## ACTR2 – Actin-related protein 2 in Cavia porcellus

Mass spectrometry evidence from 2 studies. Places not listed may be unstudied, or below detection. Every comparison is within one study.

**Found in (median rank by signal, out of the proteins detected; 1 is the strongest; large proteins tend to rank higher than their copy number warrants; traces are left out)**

choroid; no. 600 of 6700 (1 study)
sclera; no. 730 of 6100 (1 study)
cochlea; no. 540 of 1300 (1 study)